## Metabolites identified in unprocessed wheat bran (Triticum aestivum) by positive-mode LC-MS/MS

Unprocessed wheat bran, the outer layers of the wheat grain, was frozen, extracted with ethanol and analysed by reverse-phase liquid chromatography with tandem mass spectrometry in positive ion mode. Metabolites were identified by comparing fragment spectra with spectral libraries.

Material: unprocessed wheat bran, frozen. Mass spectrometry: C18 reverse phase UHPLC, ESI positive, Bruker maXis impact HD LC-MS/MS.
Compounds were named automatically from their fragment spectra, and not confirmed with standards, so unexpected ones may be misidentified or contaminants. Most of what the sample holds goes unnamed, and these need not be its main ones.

• Indolelactic acid
• Phenylalanine
• Tetrahydroharman-3-carboxylic acid
• Tryptophan
• Tyrosine

Three of the five identified compounds are tryptophan or its derivatives: indolelactic acid, and tetrahydroharman-3-carboxylic acid, a β-carboline that forms from tryptophan and aldehydes and is commonly found in foods.